# Protein content of normal human heart collected at autopsy [1-249 of 1995]

Histologically normal heart muscle was obtained at autopsy, and tissue from several donors was pooled before label-free LC-MS/MS. Cardiomyocytes are packed with contractile sarcomeres and mitochondria, which sustain continuous oxidative ATP production.

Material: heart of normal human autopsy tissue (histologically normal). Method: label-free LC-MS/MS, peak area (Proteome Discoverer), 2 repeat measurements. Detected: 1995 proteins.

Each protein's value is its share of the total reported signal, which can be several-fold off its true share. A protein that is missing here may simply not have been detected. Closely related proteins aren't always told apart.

1. Hemoglobin subunit beta (HBB) | 4.4%
2. Albumin (ALB) | 3.6%
3. Myoglobin (MB) | 3%
4. Myosin light chain 3 (MYL3) | 3%
5. Hemoglobin subunit delta (HBD) | 2.4%
6. Hemoglobin subunit alpha (HBA1) | 2.1%
7. ATP synthase F(1) complex subunit beta, mitochondrial (ATP5F1B) | 2%
8. Myosin regulatory light chain 2, ventricular/cardiac muscle isoform (MYL2) | 1.7%
9. Glyceraldehyde-3-phosphate dehydrogenase (GAPDH) | 1.6%
10. Creatine kinase S-type, mitochondrial (CKMT2) | 1.5%
11. Creatine kinase M-type (CKM) | 1.5%
12. Actin, alpha skeletal muscle (ACTA1) | 1.3%
13. ATP synthase F(1) complex subunit alpha, mitochondrial (ATP5F1A) | 1.3%
14. Actin, aortic smooth muscle (ACTA2) | 1.3%
15. Myosin-7 (MYH7) | 1.2%
16. ADP/ATP translocase 1 (SLC25A4) | 1.1%
17. Malate dehydrogenase, cytoplasmic (MDH1) | 1.1%
18. Malate dehydrogenase, mitochondrial (MDH2) | 1%
19. Creatine kinase U-type, mitochondrial (CKMT1A) | 0.96%
20. ADP/ATP translocase 2 (SLC25A5) | 0.93%
21. ADP/ATP translocase 3 (SLC25A6) | 0.93%
22. Actin, cytoplasmic 1 (ACTB) | 0.92%
23. Aconitate hydratase, mitochondrial (ACO2) | 0.78%
24. Myosin-6 (MYH6) | 0.67%
25. Troponin I, cardiac muscle (TNNI3) | 0.63%
26. L-lactate dehydrogenase B chain (LDHB) | 0.62%
27. Desmin (DES) | 0.57%
28. Tropomyosin alpha-1 chain (TPM1) | 0.55%
29. Myosin light chain 4 (MYL4) | 0.55%
30. Beta-actin-like protein 2 (ACTBL2) | 0.54%
31. 2,4-dienoyl-CoA reductase [(3E)-enoyl-CoA-producing], mitochondrial (DECR1) | 0.53%
32. Aspartate aminotransferase, mitochondrial (GOT2) | 0.52%
33. Tropomyosin beta chain (TPM2) | 0.49%
34. Tropomyosin alpha-3 chain (TPM3) | 0.45%
35. Cytochrome b-c1 complex subunit 2, mitochondrial (UQCRC2) | 0.45%
36. Tropomyosin alpha-4 chain (TPM4) | 0.45%
37. Alpha-actinin-2 (ACTN2) | 0.45%
38. Aspartate aminotransferase, cytoplasmic (GOT1) | 0.43%
39. Cytochrome b-c1 complex subunit 1, mitochondrial (UQCRC1) | 0.41%
40. Troponin C, slow skeletal and cardiac muscles (TNNC1) | 0.41%
41. Fructose-bisphosphate aldolase A (ALDOA) | 0.4%
42. Phosphoglycerate kinase 1 (PGK1) | 0.4%
43. Pyruvate kinase PKM (PKM) | 0.38%
44. Trifunctional enzyme subunit alpha, mitochondrial (HADHA) | 0.37%
45. Histone H2B type 1-A (H2BC1) | 0.36%
46. Solute carrier family 25 member 3 (SLC25A3) | 0.36%
47. Thioredoxin-dependent peroxide reductase, mitochondrial (PRDX3) | 0.35%
48. Cytochrome c oxidase subunit 2 (MT-CO2) | 0.35%
49. Trifunctional enzyme subunit beta, mitochondrial (HADHB) | 0.33%
50. Myosin-binding protein C, cardiac-type (MYBPC3) | 0.33%
51. Troponin T, cardiac muscle (TNNT2) | 0.32%
52. Myosin-8 (MYH8) | 0.32%
53. Cytochrome c1, heme protein, mitochondrial (CYC1) | 0.32%
54. Myosin-13 (MYH13) | 0.31%
55. Non-selective voltage-gated ion channel VDAC1 (VDAC1) | 0.31%
56. Putative uncharacterized protein MYH16 (MYH16) | 0.31%
57. Immunoglobulin heavy constant gamma 1 (IGHG1) | 0.3%
58. Cysteine and glycine-rich protein 3 (CSRP3) | 0.3%
59. Triosephosphate isomerase (TPI1) | 0.3%
60. Peroxiredoxin-2 (PRDX2) | 0.3%
61. Phosphoglycerate mutase 2 (PGAM2) | 0.29%
62. Superoxide dismutase [Cu-Zn] (SOD1) | 0.29%
63. Heat shock cognate 71 kDa protein (HSPA8) | 0.29%
64. Heat shock-related 70 kDa protein 2 (HSPA2) | 0.29%
65. Heat shock 70 kDa protein 1B (HSPA1B) | 0.28%
66. Very long-chain specific acyl-CoA dehydrogenase, mitochondrial (ACADVL) | 0.28%
67. ATP synthase peripheral stalk subunit d, mitochondrial (ATP5PD) | 0.27%
68. Heat shock 70 kDa protein 6 (HSPA6) | 0.26%
69. Citrate synthase, mitochondrial (CS) | 0.26%
70. Cytochrome c oxidase subunit 4 isoform 1, mitochondrial (COX4I1) | 0.25%
71. Phosphoglycerate mutase 1 (PGAM1) | 0.25%
72. Cytochrome c oxidase subunit 5B, mitochondrial (COX5B) | 0.25%
73. Histone H4 (H4C1) | 0.25%
74. Serotransferrin (TF) | 0.25%
75. Protein S100-A1 (S100A1) | 0.25%
76. Pyruvate kinase PKLR (PKLR) | 0.25%
77. Fructose-bisphosphate aldolase C (ALDOC) | 0.24%
78. Non-selective voltage-gated ion channel VDAC3 (VDAC3) | 0.24%
79. Delta(3,5)-Delta(2,4)-dienoyl-CoA isomerase, mitochondrial (ECH1) | 0.23%
80. POTE ankyrin domain family member J (POTEJ) | 0.23%
81. Heat shock protein beta-1 (HSPB1) | 0.22%
82. Beta-enolase (ENO3) | 0.22%
83. Heat shock 70 kDa protein 1-like (HSPA1L) | 0.22%
84. Calsequestrin-2 (CASQ2) | 0.22%
85. LIM domain-binding protein 3 (LDB3) | 0.22%
86. Glucose-6-phosphate isomerase (GPI) | 0.22%
87. Aldehyde dehydrogenase, mitochondrial (ALDH2) | 0.22%
88. Dihydrolipoyl dehydrogenase, mitochondrial (DLD) | 0.22%
89. Histone H2A type 2-C (H2AC20) | 0.21%
90. Cytochrome c oxidase subunit 5A, mitochondrial (COX5A) | 0.21%
91. Acetyl-CoA acetyltransferase, mitochondrial (ACAT1) | 0.21%
92. Isocitrate dehydrogenase [NADP], mitochondrial (IDH2) | 0.21%
93. Myomesin-2 (MYOM2) | 0.2%
94. Histone H2A type 1-C (H2AC6) | 0.2%
95. Non-selective voltage-gated ion channel VDAC2 (VDAC2) | 0.2%
96. ATP synthase peripheral stalk subunit OSCP, mitochondrial (ATP5PO) | 0.2%
97. Electron transfer flavoprotein subunit alpha, mitochondrial (ETFA) | 0.2%
98. Alpha-enolase (ENO1) | 0.2%
99. L-lactate dehydrogenase A chain (LDHA) | 0.19%
100. Phosphatidylethanolamine-binding protein 1 (PEBP1) | 0.19%
101. NAD(P) transhydrogenase, mitochondrial (NNT) | 0.19%
102. Gamma-enolase (ENO2) | 0.19%
103. Hydroxyacyl-coenzyme A dehydrogenase, mitochondrial (HADH) | 0.19%
104. Cathepsin D (CTSD) | 0.19%
105. Phosphoglycerate kinase 2 (PGK2) | 0.19%
106. Alpha-actinin-1 (ACTN1) | 0.18%
107. Histone H2B type 3-B (H2BC26) | 0.18%
108. Sarcoplasmic/endoplasmic reticulum calcium ATPase 2 (ATP2A2) | 0.18%
109. NADH-ubiquinone oxidoreductase 75 kDa subunit, mitochondrial (NDUFS1) | 0.18%
110. Macrophage migration inhibitory factor (MIF) | 0.17%
111. Medium-chain specific acyl-CoA dehydrogenase, mitochondrial (ACADM) | 0.17%
112. ATP synthase F(1) complex subunit gamma, mitochondrial (ATP5F1C) | 0.17%
113. Endoplasmic reticulum chaperone BiP (HSPA5) | 0.17%
114. NADH dehydrogenase [ubiquinone] flavoprotein 1, mitochondrial (NDUFV1) | 0.17%
115. ATP synthase F(1) complex subunit delta, mitochondrial (ATP5F1D) | 0.17%
116. Alpha-actinin-4 (ACTN4) | 0.16%
117. NADH dehydrogenase [ubiquinone] flavoprotein 2, mitochondrial (NDUFV2) | 0.16%
118. Cytochrome c oxidase subunit 6C (COX6C) | 0.15%
119. Alpha-actinin-3 (ACTN3) | 0.15%
120. Stress-70 protein, mitochondrial (HSPA9) | 0.15%
121. Histone H2AX (H2AX) | 0.15%
122. Vimentin (VIM) | 0.15%
123. Cytochrome c oxidase subunit 7C, mitochondrial (COX7C) | 0.15%
124. Glycogen phosphorylase, brain form (PYGB) | 0.15%
125. Glutathione S-transferase P (GSTP1) | 0.14%
126. Alpha-crystallin B chain (CRYAB) | 0.14%
127. Hydroxysteroid dehydrogenase-like protein 2 (HSDL2) | 0.14%
128. Myomesin-1 (MYOM1) | 0.14%
129. Sarcoplasmic/endoplasmic reticulum calcium ATPase 3 (ATP2A3) | 0.14%
130. Myosin-7B (MYH7B) | 0.14%
131. Sarcalumenin (SRL) | 0.14%
132. NADH dehydrogenase [ubiquinone] 1 alpha subcomplex subunit 5 (NDUFA5) | 0.13%
133. Fumarate hydratase, mitochondrial (FH) | 0.13%
134. Peroxiredoxin-5, mitochondrial (PRDX5) | 0.13%
135. Cytochrome b-c1 complex subunit Rieske, mitochondrial (UQCRFS1) | 0.13%
136. Histone H2A type 2-B (H2AC21) | 0.13%
137. Succinate dehydrogenase [ubiquinone] flavoprotein subunit, mitochondrial (SDHA) | 0.13%
138. Collagen alpha-3(VI) chain (COL6A3) | 0.13%
139. Histone H2B type 1-K (H2BC12) | 0.13%
140. 2-oxoglutarate dehydrogenase complex component E1 (OGDH) | 0.13%
141. ATP synthase peripheral stalk subunit b, mitochondrial (ATP5PB) | 0.13%
142. Alpha-1-antitrypsin (SERPINA1) | 0.12%
143. Parkinson disease protein 7 (PARK7) | 0.12%
144. NADH dehydrogenase [ubiquinone] 1 alpha subcomplex subunit 9, mitochondrial (NDUFA9) | 0.12%
145. Filamin-C (FLNC) | 0.12%
146. ATP synthase peripheral stalk subunit F6, mitochondrial (ATP5PF) | 0.12%
147. Peroxiredoxin-6 (PRDX6) | 0.12%
148. Titin (TTN) | 0.12%
149. Cytochrome c (CYCS) | 0.12%
150. Peroxiredoxin-1 (PRDX1) | 0.11%
151. Cytochrome c oxidase subunit 7A1, mitochondrial (COX7A1) | 0.11%
152. ATP synthase F(0) complex subunit f, mitochondrial (ATP5MF) | 0.11%
153. NADH dehydrogenase [ubiquinone] 1 alpha subcomplex subunit 10, mitochondrial (NDUFA10) | 0.11%
154. Electron transfer flavoprotein subunit beta (ETFB) | 0.11%
155. Fatty acid-binding protein, heart (FABP3) | 0.11%
156. Galectin-1 (LGALS1) | 0.11%
157. Dihydrolipoyllysine-residue succinyltransferase component of 2-oxoglutarate dehydrogenase complex, mitochondrial (DLST) | 0.11%
158. Collagen alpha-1(VI) chain (COL6A1) | 0.11%
159. Creatine kinase B-type (CKB) | 0.1%
160. Prosaposin (PSAP) | 0.1%
161. Electron transfer flavoprotein-ubiquinone oxidoreductase, mitochondrial (ETFDH) | 0.1%
162. Four and a half LIM domains protein 1 (FHL1) | 0.1%
163. Cytochrome b-c1 complex subunit 9 (UQCR10) | 0.1%
164. NADH dehydrogenase [ubiquinone] iron-sulfur protein 3, mitochondrial (NDUFS3) | 0.099%
165. Cytochrome c oxidase subunit NDUFA4 (NDUFA4) | 0.097%
166. Immunoglobulin heavy constant gamma 3 (IGHG3) | 0.097%
167. Glycogen phosphorylase, muscle form (PYGM) | 0.096%
168. Cytochrome b-c1 complex subunit 8 (UQCRQ) | 0.096%
169. Heat shock protein beta-6 (HSPB6) | 0.095%
170. Fibrillin-1 (FBN1) | 0.095%
171. 60 kDa heat shock protein, mitochondrial (HSPD1) | 0.094%
172. Tubulin alpha-1C chain (TUBA1C) | 0.093%
173. Sarcoplasmic reticulum histidine-rich calcium-binding protein (HRC) | 0.092%
174. Histone H2A.Z (H2AZ1) | 0.091%
175. Putative cytochrome b-c1 complex subunit Rieske-like protein 1 (UQCRFS1P1) | 0.09%
176. Prohibitin-2 (PHB2) | 0.089%
177. Alpha-1-acid glycoprotein 1 (ORM1) | 0.089%
178. Pyruvate dehydrogenase E1 component subunit beta, mitochondrial (PDHB) | 0.089%
179. 14-3-3 protein epsilon (YWHAE) | 0.088%
180. Tubulin alpha-4A chain (TUBA4A) | 0.086%
181. Immunoglobulin kappa constant (IGKC) | 0.086%
182. Enoyl-CoA hydratase, mitochondrial (ECHS1) | 0.085%
183. Tubulin alpha-8 chain (TUBA8) | 0.084%
184. Succinyl-CoA:3-ketoacid coenzyme A transferase 1, mitochondrial (OXCT1) | 0.083%
185. Elongation factor 1-alpha 2 (EEF1A2) | 0.083%
186. Apolipoprotein A-I (APOA1) | 0.083%
187. Tubulin alpha-3D chain (TUBA3D) | 0.082%
188. Glycogen phosphorylase, liver form (PYGL) | 0.082%
189. Hemopexin (HPX) | 0.082%
190. Immunoglobulin heavy constant gamma 4 (IGHG4) | 0.081%
191. NADH dehydrogenase [ubiquinone] iron-sulfur protein 2, mitochondrial (NDUFS2) | 0.08%
192. Cytochrome c oxidase subunit 7A2, mitochondrial (COX7A2) | 0.08%
193. Acyl-coenzyme A thioesterase 1 (ACOT1) | 0.08%
194. MICOS complex subunit MIC60 (IMMT) | 0.079%
195. Cytochrome c oxidase subunit 6B1 (COX6B1) | 0.079%
196. NADH dehydrogenase [ubiquinone] 1 beta subcomplex subunit 10 (NDUFB10) | 0.078%
197. Peptidyl-prolyl cis-trans isomerase A (PPIA) | 0.077%
198. 3-ketoacyl-CoA thiolase, mitochondrial (ACAA2) | 0.076%
199. 14-3-3 protein zeta/delta (YWHAZ) | 0.075%
200. 2-oxoglutarate dehydrogenase-like, mitochondrial (OGDHL) | 0.075%
201. Elongation factor 1-alpha 1 (EEF1A1) | 0.074%
202. NADH dehydrogenase [ubiquinone] iron-sulfur protein 8, mitochondrial (NDUFS8) | 0.074%
203. Prohibitin 1 (PHB1) | 0.073%
204. Collagen alpha-2(VI) chain (COL6A2) | 0.073%
205. Immunoglobulin heavy constant gamma 2 (IGHG2) | 0.073%
206. Protein NipSnap homolog 2 (NIPSNAP2) | 0.072%
207. 14-3-3 protein gamma (YWHAG) | 0.07%
208. Glutamine amidotransferase-like class 1 domain-containing protein 3B, mitochondrial (GATD3B) | 0.07%
209. Sorbin and SH3 domain-containing protein 2 (SORBS2) | 0.069%
210. NADH dehydrogenase [ubiquinone] 1 beta subcomplex subunit 3 (NDUFB3) | 0.069%
211. Transitional endoplasmic reticulum ATPase (VCP) | 0.069%
212. Four and a half LIM domains protein 2 (FHL2) | 0.068%
213. Dihydrolipoyllysine-residue acetyltransferase component of pyruvate dehydrogenase complex, mitochondrial (DLAT) | 0.067%
214. Annexin A2 (ANXA2) | 0.067%
215. Aldo-keto reductase family 1 member B1 (AKR1B1) | 0.067%
216. Vinculin (VCL) | 0.067%
217. Succinate dehydrogenase [ubiquinone] iron-sulfur subunit, mitochondrial (SDHB) | 0.066%
218. Mitochondrial 2-oxoglutarate/malate carrier protein (SLC25A11) | 0.065%
219. Heat shock protein HSP 90-alpha (HSP90AA1) | 0.064%
220. Heat shock protein HSP 90-beta (HSP90AB1) | 0.064%
221. Laminin subunit gamma-1 (LAMC1) | 0.064%
222. NADH dehydrogenase [ubiquinone] iron-sulfur protein 6, mitochondrial (NDUFS6) | 0.063%
223. Phosphoglucomutase-1 (PGM1) | 0.063%
224. ATP-dependent 6-phosphofructokinase, muscle type (PFKM) | 0.063%
225. Calmodulin-2 (CALM2) | 0.063%
226. NADH dehydrogenase [ubiquinone] 1 alpha subcomplex subunit 13 (NDUFA13) | 0.062%
227. Cytochrome b-c1 complex subunit 6, mitochondrial (UQCRH) | 0.061%
228. Sodium/potassium-transporting ATPase subunit alpha-3 (ATP1A3) | 0.061%
229. Electrogenic aspartate/glutamate antiporter SLC25A12, mitochondrial (SLC25A12) | 0.059%
230. Long-chain-fatty-acid--CoA ligase 1 (ACSL1) | 0.059%
231. NADH dehydrogenase [ubiquinone] 1 alpha subcomplex subunit 2 (NDUFA2) | 0.058%
232. Pyruvate dehydrogenase E1 component subunit alpha, somatic form, mitochondrial (PDHA1) | 0.058%
233. Fibrinogen beta chain (FGB) | 0.058%
234. Hexokinase-1 (HK1) | 0.058%
235. Cytochrome b-c1 complex subunit 7 (UQCRB) | 0.058%
236. Annexin A6 (ANXA6) | 0.057%
237. Fibrinogen gamma chain (FGG) | 0.057%
238. Apoptosis-inducing factor 1, mitochondrial (AIFM1) | 0.057%
239. Adenylate kinase isoenzyme 1 (AK1) | 0.056%
240. Carbonic anhydrase 1 (CA1) | 0.056%
241. 14-3-3 protein eta (YWHAH) | 0.055%
242. Myosin-14 (MYH14) | 0.054%
243. 14-3-3 protein sigma (SFN) | 0.054%
244. Platelet glycoprotein 4 (CD36) | 0.053%
245. ATP synthase F(0) complex subunit g, mitochondrial (ATP5MG) | 0.053%
246. Amine oxidase [flavin-containing] B (MAOB) | 0.053%
247. Sarcoplasmic/endoplasmic reticulum calcium ATPase 1 (ATP2A1) | 0.053%
248. Annexin A5 (ANXA5) | 0.052%
249. 10 kDa heat shock protein, mitochondrial (HSPE1) | 0.052%

Myoglobin and the cardiac sarcomere proteins dominate: ventricular myosin light chains (MYL2, MYL3), beta-myosin heavy chain (MYH7), cardiac troponin I (TNNI3) and alpha-actinin-2. Mitochondrial energy metabolism is strongly represented through ATP synthase, ADP/ATP translocases, the mitochondrial creatine kinases and aconitase. Hemoglobin reflects retained blood.